Title: Ribonucloprotein (F1NII6), Gallus gallus

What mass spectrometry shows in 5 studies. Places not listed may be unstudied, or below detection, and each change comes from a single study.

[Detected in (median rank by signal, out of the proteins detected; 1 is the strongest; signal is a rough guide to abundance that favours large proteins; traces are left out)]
  midbrain; #290 of 5800 (1 study)
  chondrogenic micromass culture; #390 of 5900 (1 study)
  bursa of Fabricius (Gallus gallus with Reticuloendotheliosis virus); #1200 of 5600 (1 study)
  breast muscle; #790 of 1300 (1 study)

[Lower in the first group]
  day 6 vs day 1 of chondrogenic culture, in chondrogenic micromass cultures from chicken embryonic limb bud chondroprogenitor cells: 1.8x (n=3)

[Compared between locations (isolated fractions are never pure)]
  migrasomes (collagen) vs cell body, in Gallus gallus embryo cells: 3.2x lower (n=3)
  migrasomes (trypsin) vs cell body, in Gallus gallus embryo cells: 3.1x lower (n=2)